# Enoyl-CoA hydratase1 (ZEAMMB73_Zm00001d009182) in Zea mays

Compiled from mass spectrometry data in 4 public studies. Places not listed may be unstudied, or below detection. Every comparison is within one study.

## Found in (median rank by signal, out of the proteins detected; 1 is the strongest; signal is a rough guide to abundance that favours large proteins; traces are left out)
  root	rank 490 of 3700 (2 studies, 330 to 640)
  root (Zea mays with Herbaspirillum seropedicae)	rank 620 of 1000 (1 study)

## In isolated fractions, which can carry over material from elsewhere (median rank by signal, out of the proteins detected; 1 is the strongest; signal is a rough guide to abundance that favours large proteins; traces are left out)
  leaf, depleted of abundant proteins	rank 580 of 2100 (1 study)